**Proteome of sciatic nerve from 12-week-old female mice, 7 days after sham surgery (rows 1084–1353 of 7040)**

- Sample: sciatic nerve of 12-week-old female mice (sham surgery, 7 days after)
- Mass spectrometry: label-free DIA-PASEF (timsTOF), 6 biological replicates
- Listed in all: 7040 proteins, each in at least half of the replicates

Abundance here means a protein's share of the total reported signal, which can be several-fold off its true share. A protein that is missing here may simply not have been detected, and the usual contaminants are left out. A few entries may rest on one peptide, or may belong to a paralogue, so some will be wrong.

- Cbr2, Carbonyl reductase [NADPH] 2 [P08074]	0.015%
- Kcnab2, Voltage-gated potassium channel subunit beta-2 [P62482]	0.015%
- Fermt2, Fermitin family homolog 2 [Q8CIB5]	0.015%
- Decr1, 2,4-dienoyl-CoA reductase [(3E)-enoyl-CoA-producing], mitochondrial [Q9CQ62]	0.015%
- Gpx4, Phospholipid hydroperoxide glutathione peroxidase GPX4 [O70325]	0.015%
- Praf2, PRA1 family protein 2 [Q9JIG8]	0.015%
- Srm, Spermidine synthase [Q64674]	0.015%
- NARS1	0.015%
- Rbp1, Retinol-binding protein 1 [Q00915]	0.015%
- Pygm, Glycogen phosphorylase, muscle form [Q9WUB3]	0.015%
- Tsnax, Translin-associated protein X [Q9QZE7]	0.015%
- Strap, Serine-threonine kinase receptor-associated protein [Q9Z1Z2]	0.015%
- Flot1, Flotillin-1 [O08917]	0.015%
- Mcpt3, Mast cell protease 3 [P21843]	0.014%
- Enpep, Glutamyl aminopeptidase [P16406]	0.014%
- Dpp3, Dipeptidyl peptidase 3 [Q99KK7]	0.014%
- Eif3c, Eukaryotic translation initiation factor 3 subunit C [Q8R1B4]	0.014%
- Thbs4, Thrombospondin-4 [Q9Z1T2]	0.014%
- Selenbp1/Selenbp2, Methanethiol oxidase [P17563]	0.014%
- Lrp1, Prolow-density lipoprotein receptor-related protein 1 [Q91ZX7]	0.014%
- Kctd12, BTB/POZ domain-containing protein KCTD12 [Q6WVG3]	0.014%
- Sbds, Ribosome maturation protein SBDS [P70122]	0.014%
- Dync1li2, Cytoplasmic dynein 1 light intermediate chain 2 [Q6PDL0]	0.014%
- Gstm2/Gstm4/Gstm7, Glutathione S-transferase Mu 2 [P15626]	0.014%
- Mthfd1, C-1-tetrahydrofolate synthase, cytoplasmic [Q922D8]	0.014%
- Steap3, Metalloreductase STEAP3 [Q8CI59]	0.014%
- Sdcbp, Syntenin-1 [O08992]	0.014%
- Sgce, Epsilon-sarcoglycan [O70258]	0.014%
- Cmbl, Carboxymethylenebutenolidase homolog [Q8R1G2]	0.014%
- Hyou1, Hypoxia up-regulated protein 1 [Q9JKR6]	0.014%
- Srsf3, Serine/arginine-rich splicing factor 3 [P84104]	0.014%
- Aoc3, Amine oxidase [copper-containing] 3 [O70423]	0.014%
- Mapre3, Microtubule-associated protein RP/EB family member 3 [Q6PER3]	0.014%
- Snap25, Synaptosomal-associated protein 25 [P60879]	0.014%
- Ndufa12, NADH dehydrogenase [ubiquinone] 1 alpha subcomplex subunit 12 [Q7TMF3]	0.014%
- Map2k1/Map2k2, Dual specificity mitogen-activated protein kinase kinase 1 [P31938]	0.014%
- Pepd, Xaa-Pro dipeptidase [Q11136]	0.014%
- Eif2s3x, Eukaryotic translation initiation factor 2 subunit 3, X-linked [Q9Z0N1]	0.014%
- Epx, Eosinophil peroxidase [P49290]	0.014%
- Arhgap1, Rho GTPase-activating protein 1 [Q5FWK3]	0.014%
- Scp2, Sterol carrier protein 2 [P32020]	0.014%
- Ddx39b, Spliceosome RNA helicase Ddx39b [Q9Z1N5]	0.014%
- Dhrs1, Dehydrogenase/reductase SDR family member 1 [Q99L04]	0.014%
- Dctn1, Dynactin subunit 1 [O08788]	0.014%
- Snrnp70, U1 small nuclear ribonucleoprotein 70 kDa [Q62376]	0.014%
- Slc25a18/Slc25a22, Mitochondrial glutamate carrier 2 [Q9DB41]	0.014%
- Hibadh, 3-hydroxyisobutyrate dehydrogenase, mitochondrial [Q99L13]	0.014%
- Lancl1, Glutathione S-transferase LANCL1 [O89112]	0.014%
- Rbx1, E3 ubiquitin-protein ligase RBX1 [P62878]	0.014%
- Por, NADPH--cytochrome P450 reductase [P37040]	0.014%
- Ctsz, Cathepsin Z [Q9WUU7]	0.014%
- Coro1c, Coronin-1C [Q9WUM4]	0.014%
- Rad23b, UV excision repair protein RAD23 homolog B [P54728]	0.014%
- Snap23/Snap25, Synaptosomal-associated protein 23 [O09044]	0.014%
- Ewsr1, RNA-binding protein EWS [Q61545]	0.014%
- Rad23a/Rad23b, UV excision repair protein RAD23 homolog A [P54726]	0.014%
- Cyria/Cyrib, CYFIP-related Rac1 interactor A [Q8BHZ0]	0.014%
- Grb2, Growth factor receptor-bound protein 2 [Q60631]	0.014%
- Elavl1, ELAV-like protein 1 [P70372]	0.014%
- Dad1, Dolichyl-diphosphooligosaccharide--protein glycosyltransferase subunit DAD1 [P61804]	0.014%
- Itga7, Integrin alpha-7 [Q61738]	0.014%
- Ifi204/Ifi205a, Interferon-activable protein 204 [P0DOV2]	0.014%
- Khdrbs1, KH domain-containing, RNA-binding, signal transduction-associated protein 1 [Q60749]	0.014%
- Sorbs2, Sorbin and SH3 domain-containing protein 2 [Q3UTJ2]	0.014%
- Cltb, Clathrin light chain B [Q6IRU5]	0.014%
- Pacsin1, Protein kinase C and casein kinase substrate in neurons protein 1 [Q61644]	0.014%
- Kif21a, Kinesin-like protein KIF21A [Q9QXL2]	0.014%
- Gart, Trifunctional purine biosynthetic protein adenosine-3 [Q64737]	0.014%
- Mat2b, Methionine adenosyltransferase 2 subunit beta [Q99LB6]	0.014%
- Ppp1r7, Protein phosphatase 1 regulatory subunit 7 [Q3UM45]	0.014%
- Cd82, CD82 antigen [P40237]	0.014%
- Stx12, Syntaxin-12 [Q9ER00]	0.014%
- Mtch1, Mitochondrial carrier homolog 1 [Q791T5]	0.014%
- Asap1, Arf-GAP with SH3 domain, ANK repeat and PH domain-containing protein 1 [Q9QWY8]	0.014%
- Dynlt1, Dynein light chain Tctex-type 1 [P51807]	0.014%
- Cda, Cytidine deaminase [P56389]	0.014%
- Hk3, Hexokinase-3 [Q3TRM8]	0.014%
- Inpp1, Inositol polyphosphate 1-phosphatase [P49442]	0.014%
- Mcam, Cell surface glycoprotein MUC18 [Q8R2Y2]	0.014%
- Eif3a, Eukaryotic translation initiation factor 3 subunit A [P23116]	0.014%
- Cd36, Platelet glycoprotein 4 [Q08857]	0.014%
- Xdh, Xanthine dehydrogenase/oxidase [Q00519]	0.014%
- Arl6ip5, PRA1 family protein 3 [Q8R5J9]	0.014%
- Armh3, Armadillo-like helical domain-containing protein 3 [Q6PD19]	0.014%
- Kif5b, Kinesin-1 heavy chain [Q61768]	0.014%
- Slc25a24, Mitochondrial adenyl nucleotide antiporter SLC25A24 [Q8BMD8]	0.014%
- Acot1/Acot2/Acot3/…, Acyl-coenzyme A thioesterase 1 [O55137]	0.014%
- Zyx, Zyxin [Q62523]	0.014%
- Cstb, Cystatin-B [Q62426]	0.014%
- Nt5c, 5'(3')-deoxyribonucleotidase, cytosolic type [Q9JM14]	0.014%
- Atp6v0d1, V-type proton ATPase subunit d 1 [P51863]	0.014%
- Urod, Uroporphyrinogen decarboxylase [P70697]	0.014%
- Cd68, Macrosialin [P31996]	0.014%
- Ppic, Peptidyl-prolyl cis-trans isomerase C [P30412]	0.014%
- Snx5/Snx6, Sorting nexin-5 [Q9D8U8]	0.013%
- Sh3gl1/Sh3gl2, Endophilin-A2 [Q62419]	0.013%
- Sub1, Activated RNA polymerase II transcriptional coactivator p15 [P11031]	0.013%
- Ptges3, Prostaglandin E synthase 3 [Q9R0Q7]	0.013%
- Stom, Stomatin [P54116]	0.013%
- Spcs1, Signal peptidase complex subunit 1 [Q9D958]	0.013%
- Atp6v1c1, V-type proton ATPase subunit C 1 [Q9Z1G3]	0.013%
- Auh, Methylglutaconyl-CoA hydratase, mitochondrial [Q9JLZ3]	0.013%
- Nae1, NEDD8-activating enzyme E1 regulatory subunit [Q8VBW6]	0.013%
- Limch1, LIM and calponin homology domains-containing protein 1 [Q3UH68]	0.013%
- Hm13, Signal peptide peptidase [Q9D8V0]	0.013%
- Wbp2, WW domain-binding protein 2 [P97765]	0.013%
- Ndufs2, NADH dehydrogenase [ubiquinone] iron-sulfur protein 2, mitochondrial [Q91WD5]	0.013%
- Tomm34, Mitochondrial import receptor subunit TOM34 [Q9CYG7]	0.013%
- Abracl, Costars family protein ABRACL [Q4KML4]	0.013%
- Stk39, STE20/SPS1-related proline-alanine-rich protein kinase [Q9Z1W9]	0.013%
- Acaa1a, 3-ketoacyl-CoA thiolase A, peroxisomal [Q921H8]	0.013%
- Upf1, Regulator of nonsense transcripts 1 [Q9EPU0]	0.013%
- Ctnnb1/Jup, Catenin beta-1 [Q02248]	0.013%
- Ctnna1/Ctnna3, Catenin alpha-1 [P26231]	0.013%
- Apoc3, Apolipoprotein C-III [P33622]	0.013%
- Itih5, Inter-alpha-trypsin inhibitor heavy chain H5 [Q8BJD1]	0.013%
- Prep, Prolyl endopeptidase [Q9QUR6]	0.013%
- Prkar1a, cAMP-dependent protein kinase type I-alpha regulatory subunit [Q9DBC7]	0.013%
- Palm, Paralemmin-1 [Q9Z0P4]	0.013%
- Ncam1, Neural cell adhesion molecule 1 [P13595]	0.013%
- Sod3, Extracellular superoxide dismutase [Cu-Zn] [O09164]	0.013%
- C4b, Complement C4-B [P01029]	0.013%
- P4ha1, Prolyl 4-hydroxylase subunit alpha-1 [Q60715]	0.013%
- Ptcd3, Small ribosomal subunit protein mS39 [Q14C51]	0.013%
- Dtna/Dtnb, Dystrobrevin alpha [Q9D2N4]	0.013%
- Rab11b, Ras-related protein Rab-11B [P46638]	0.013%
- Ass1, Argininosuccinate synthase [P16460]	0.013%
- Purb, Transcriptional regulator protein Pur-beta [O35295]	0.013%
- Cast, Calpastatin [P51125]	0.013%
- Mrc1, Macrophage mannose receptor 1 [Q61830]	0.013%
- Ndufb10, NADH dehydrogenase [ubiquinone] 1 beta subcomplex subunit 10 [Q9DCS9]	0.013%
- Ndufv1, NADH dehydrogenase [ubiquinone] flavoprotein 1, mitochondrial [Q91YT0]	0.013%
- Ndufab1, Acyl carrier protein, mitochondrial [Q9CR21]	0.013%
- Cops5, COP9 signalosome complex subunit 5 [O35864]	0.013%
- Arf6, ADP-ribosylation factor 6 [P62331]	0.013%
- Npc2, NPC intracellular cholesterol transporter 2 [Q9Z0J0]	0.013%
- Rab3a, Ras-related protein Rab-3A [P63011]	0.013%
- Mvp, Major vault protein [Q9EQK5]	0.013%
- Hspa4l, Heat shock 70 kDa protein 4L [P48722]	0.013%
- Rps6ka3, Ribosomal protein S6 kinase alpha-3 [P18654]	0.013%
- Gpx7, Glutathione peroxidase 7 [Q99LJ6]	0.013%
- Cox7b, Cytochrome c oxidase subunit 7B, mitochondrial [P56393]	0.013%
- Ugt8, 2-hydroxyacylsphingosine 1-beta-galactosyltransferase [Q64676]	0.013%
- Tor1aip1, Torsin-1A-interacting protein 1 [Q921T2]	0.013%
- C1qbp, Complement component 1 Q subcomponent-binding protein, mitochondrial [O35658]	0.013%
- Ecm1, Extracellular matrix protein 1 [Q61508]	0.013%
- Ncald, Neurocalcin-delta [Q91X97]	0.013%
- Sec11a, Signal peptidase complex catalytic subunit SEC11A [Q9R0P6]	0.013%
- Cops4, COP9 signalosome complex subunit 4 [O88544]	0.013%
- Rexo2, Oligoribonuclease, mitochondrial [Q9D8S4]	0.013%
- Pgls, 6-phosphogluconolactonase [Q9CQ60]	0.013%
- Psmc3, 26S proteasome regulatory subunit 6A [O88685]	0.013%
- Copg1, Coatomer subunit gamma-1 [Q9QZE5]	0.013%
- Snrpd3, Small nuclear ribonucleoprotein Sm D3 [P62320]	0.013%
- Hdhd2, Haloacid dehalogenase-like hydrolase domain-containing protein 2 [Q3UGR5]	0.013%
- Ccdc93, Coiled-coil domain-containing protein 93 [Q7TQK5]	0.013%
- Pnpt1, Polyribonucleotide nucleotidyltransferase 1, mitochondrial [Q8K1R3]	0.013%
- Nup98, Nuclear pore complex protein Nup98-Nup96 [Q6PFD9]	0.013%
- Pacsin2, Protein kinase C and casein kinase substrate in neurons protein 2 [Q9WVE8]	0.013%
- Fkbp10, Peptidyl-prolyl cis-trans isomerase FKBP10 [Q61576]	0.013%
- Psmd6, 26S proteasome non-ATPase regulatory subunit 6 [Q99JI4]	0.013%
- Ctnnal1, Alpha-catulin [O88327]	0.013%
- Aldh1l1, Cytosolic 10-formyltetrahydrofolate dehydrogenase [Q8R0Y6]	0.013%
- Cers2, Ceramide synthase 2 [Q924Z4]	0.013%
- Eif4a3, Eukaryotic initiation factor 4A-III [Q91VC3]	0.013%
- Gm2a, Ganglioside GM2 activator [Q60648]	0.013%
- Pip4k2a, Phosphatidylinositol 5-phosphate 4-kinase type-2 alpha [O70172]	0.013%
- Tomm70, Mitochondrial import receptor subunit TOM70 [Q9CZW5]	0.013%
- Vamp3, Vesicle-associated membrane protein 3 [P63024]	0.012%
- Psmd5, 26S proteasome non-ATPase regulatory subunit 5 [Q8BJY1]	0.012%
- Sec31a, Protein transport protein Sec31A [Q3UPL0]	0.012%
- Nudc, Nuclear migration protein nudC [O35685]	0.012%
- Psmd13, 26S proteasome non-ATPase regulatory subunit 13 [Q9WVJ2]	0.012%
- Prkaca/Prkacb, cAMP-dependent protein kinase catalytic subunit alpha [P05132]	0.012%
- Nampt, Nicotinamide phosphoribosyltransferase [Q99KQ4]	0.012%
- Thtpa, Thiamine-triphosphatase [Q8JZL3]	0.012%
- Surf4, Surfeit locus protein 4 [Q64310]	0.012%
- Vcpip1, Deubiquitinating protein VCPIP1 [Q8CDG3]	0.012%
- Ptpa, Serine/threonine-protein phosphatase 2A activator [P58389]	0.012%
- Erlin1/Erlin2, Erlin-1 [Q91X78]	0.012%
- Actbl2, Beta-actin-like protein 2 [Q8BFZ3]	0.012%
- Rida, 2-iminobutanoate/2-iminopropanoate deaminase [P52760]	0.012%
- Eif2a, Eukaryotic translation initiation factor 2A [Q8BJW6]	0.012%
- P2rx7, P2X purinoceptor 7 [Q9Z1M0]	0.012%
- Itgav, Integrin alpha-V [P43406]	0.012%
- Eif5, Eukaryotic translation initiation factor 5 [P59325]	0.012%
- Myo1d, Unconventional myosin-Id [Q5SYD0]	0.012%
- Magoh/Magohb, Protein mago nashi homolog [P61327]	0.012%
- Eif3i, Eukaryotic translation initiation factor 3 subunit I [Q9QZD9]	0.012%
- Myo1b, Unconventional myosin-Ib [P46735]	0.012%
- Psmc4, 26S proteasome regulatory subunit 6B [P54775]	0.012%
- Sgcb, Beta-sarcoglycan [P82349]	0.012%
- Arhgap26, Rho GTPase-activating protein 26 [Q6ZQ82]	0.012%
- Cdc37, Hsp90 co-chaperone Cdc37 [Q61081]	0.012%
- Tomm22, Mitochondrial import receptor subunit TOM22 homolog [Q9CPQ3]	0.012%
- Sacm1l, Phosphatidylinositol-3-phosphatase SAC1 [Q9EP69]	0.012%
- Myo5a, Unconventional myosin-Va [Q99104]	0.012%
- Clasp1, CLIP-associating protein 1 [Q80TV8]	0.012%
- Kif1a/Kif1b/Kif1c, Kinesin-like protein KIF1A [P33173]	0.012%
- Sft2d2, Vesicle transport protein SFT2B [Q8VD57]	0.012%
- Hbb-y, Hemoglobin subunit epsilon-Y2 [P02104]	0.012%
- Huwe1, E3 ubiquitin-protein ligase HUWE1 [Q7TMY8]	0.012%
- Plxdc2, Plexin domain-containing protein 2 [Q9DC11]	0.012%
- Rps15, Small ribosomal subunit protein uS19 [P62843]	0.012%
- Stt3a, Dolichyl-diphosphooligosaccharide--protein glycosyltransferase subunit STT3A [P46978]	0.012%
- Ndufs8, NADH dehydrogenase [ubiquinone] iron-sulfur protein 8, mitochondrial [Q8K3J1]	0.012%
- Has1, Hyaluronan synthase 1 [Q61647]	0.012%
- Nfia/Nfib/Nfic/…, Nuclear factor 1 A-type [Q02780]	0.012%
- Myof, Myoferlin [Q69ZN7]	0.012%
- Nqo2, Ribosyldihydronicotinamide dehydrogenase [quinone] [Q9JI75]	0.012%
- Ivd, Isovaleryl-CoA dehydrogenase, mitochondrial [Q9JHI5]	0.012%
- Apoo, MICOS complex subunit Mic26 [Q9DCZ4]	0.012%
- Cyrib, CYFIP-related Rac1 interactor B [Q921M7]	0.012%
- Hmox2, Heme oxygenase 2 [O70252]	0.012%
- Psmd3, 26S proteasome non-ATPase regulatory subunit 3 [P14685]	0.012%
- Aco1, Cytoplasmic aconitate hydratase [P28271]	0.012%
- M6pr, Cation-dependent mannose-6-phosphate receptor [P24668]	0.012%
- Hexa, Beta-hexosaminidase subunit alpha [P29416]	0.012%
- Atp4a, Potassium-transporting ATPase alpha chain 1 [Q64436]	0.012%
- Vars1, Valine--tRNA ligase [Q9Z1Q9]	0.012%
- Eci1, Enoyl-CoA delta isomerase 1, mitochondrial [P42125]	0.012%
- Pon1, Serum paraoxonase/arylesterase 1 [P52430]	0.012%
- Fstl1, Follistatin-related protein 1 [Q62356]	0.012%
- Fcgrt, IgG receptor FcRn large subunit p51 [Q61559]	0.012%
- Eif4g1, Eukaryotic translation initiation factor 4 gamma 1 [Q6NZJ6]	0.012%
- Ddx1, ATP-dependent RNA helicase DDX1 [Q91VR5]	0.012%
- Dnaja2, DnaJ homolog subfamily A member 2 [Q9QYJ0]	0.012%
- Ruvbl1, RuvB-like 1 [P60122]	0.012%
- Pdap1, 28 kDa heat- and acid-stable phosphoprotein [Q3UHX2]	0.012%
- Ehd3/Ehd4, EH domain-containing protein 3 [Q9QXY6]	0.012%
- Mical1, [F-actin]-monooxygenase MICAL1 [Q8VDP3]	0.012%
- Ctsc, Dipeptidyl peptidase 1 [P97821]	0.012%
- Cpne3, Copine-3 [Q8BT60]	0.012%
- Ruvbl2, RuvB-like 2 [Q9WTM5]	0.012%
- Actn2/Actn4, Alpha-actinin-2 [Q9JI91]	0.012%
- Itih4, Inter alpha-trypsin inhibitor, heavy chain 4 [A6X935]	0.012%
- Aldh1a2/Aldh2, Retinal dehydrogenase 2 [Q62148]	0.012%
- Iars1, Isoleucine--tRNA ligase, cytoplasmic [Q8BU30]	0.012%
- Nedd4l, E3 ubiquitin-protein ligase NEDD4-like [Q8CFI0]	0.012%
- Nckap1/Nckap1l, Nck-associated protein 1 [P28660]	0.012%
- Cops3, COP9 signalosome complex subunit 3 [O88543]	0.011%
- Osbpl1a, Oxysterol-binding protein-related protein 1 [Q91XL9]	0.011%
- Ctbp1/Ctbp2, C-terminal-binding protein 1 [O88712]	0.011%
- Hnrnpul2, Heterogeneous nuclear ribonucleoprotein U-like protein 2 [Q00PI9]	0.011%
- Ykt6, Synaptobrevin homolog YKT6 [Q9CQW1]	0.011%
- Ppid, Peptidyl-prolyl cis-trans isomerase D [Q9CR16]	0.011%
- Fmo1, Flavin-containing monooxygenase 1 [P50285]	0.011%
- Hacd3, Very-long-chain (3R)-3-hydroxyacyl-CoA dehydratase 3 [Q8K2C9]	0.011%
- Ugt1a6/Ugt1a7/Ugt1a9, UDP-glucuronosyltransferase 1A6 [Q64435]	0.011%
- Gpld1, Phosphatidylinositol-glycan-specific phospholipase D [O70362]	0.011%
- Ssr3, Translocon-associated protein subunit gamma [Q9DCF9]	0.011%
- Mapre2, Microtubule-associated protein RP/EB family member 2 [Q8R001]	0.011%
- Cd63, CD63 antigen [P41731]	0.011%
- Ndufb11, NADH dehydrogenase [ubiquinone] 1 beta subcomplex subunit 11, mitochondrial [O09111]	0.011%
- Eif3m, Eukaryotic translation initiation factor 3 subunit M [Q99JX4]	0.011%
- Cd59a, CD59A glycoprotein [O55186]	0.011%
- Pgm3, Phosphoacetylglucosamine mutase [Q9CYR6]	0.011%
- Cr1l, Complement component receptor 1-like protein [Q64735]	0.011%
- Fhl3, Four and a half LIM domains protein 3 [Q9R059]	0.011%
- Cnrip1, CB1 cannabinoid receptor-interacting protein 1 [Q5M8N0]	0.011%
- Psmc1, 26S proteasome regulatory subunit 4 [P62192]	0.011%
- Asrgl1, Isoaspartyl peptidase/L-asparaginase [Q8C0M9]	0.011%
- Sarnp, SAP domain-containing ribonucleoprotein [Q9D1J3]	0.011%
- Aip, AH receptor-interacting protein [O08915]	0.011%
- Akr1e2, 1,5-anhydro-D-fructose reductase [Q9DCT1]	0.011%
- Sf3a1, Splicing factor 3A subunit 1 [Q8K4Z5]	0.011%
- Hsd17b4, Peroxisomal multifunctional enzyme type 2 [P51660]	0.011%
- Sccpdh, Saccharopine dehydrogenase-like oxidoreductase [Q8R127]	0.011%
- Mri1, Methylthioribose-1-phosphate isomerase [Q9CQT1]	0.011%
- Naxe, NAD(P)H-hydrate epimerase [Q8K4Z3]	0.011%